# NOTCH1, Neurogenic locus notch homolog protein 1, Gallus gallus

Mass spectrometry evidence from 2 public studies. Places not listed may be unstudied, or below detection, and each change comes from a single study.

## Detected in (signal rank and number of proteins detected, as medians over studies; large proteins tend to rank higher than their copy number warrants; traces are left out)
- chondrogenic micromass culture | #4000 of 5900 (1 study)

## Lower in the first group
- chondrogenic micromass cultures from chicken embryonic limb bud chondroprogenitor cells; day 6 vs day 1 of chondrogenic culture: quantified only in Day 1 (n=3)

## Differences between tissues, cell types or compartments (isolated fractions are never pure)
- Gallus gallus embryo cells; migrasomes (collagen) vs cell body: 2.6-fold higher (n=3)
- Gallus gallus embryo cells; migrasomes (trypsin) vs cell body: 2.2-fold higher (n=2)